## Saccharomyces cerevisiae SPC1 – Signal peptidase complex subunit 1

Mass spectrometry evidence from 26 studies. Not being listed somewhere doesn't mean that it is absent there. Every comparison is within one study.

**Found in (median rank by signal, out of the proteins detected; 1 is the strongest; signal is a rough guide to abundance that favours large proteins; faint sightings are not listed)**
* cultured cells — rank 1700 of 3800 (25 studies, middle half 1400 to 2000)

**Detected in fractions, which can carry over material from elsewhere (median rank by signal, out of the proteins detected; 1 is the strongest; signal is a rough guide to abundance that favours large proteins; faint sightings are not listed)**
* cultured cells, vacuolar membrane — rank 630 of 2600 (1 study)
* cultured cells, 6,000 g pellet — rank 900 of 4000 (1 study)
* cultured cells, 3,000 g pellet — rank 1100 of 3900 (1 study)
* cultured cells, 1,000 g pellet — rank 1100 of 3900 (1 study)

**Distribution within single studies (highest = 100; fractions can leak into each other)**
* fractions of cultured cells: 6,000 g pellet 100, 1,000 g pellet 94, 3,000 g pellet 94, 12,000 g pellet 44, down to 24,000 g pellet 10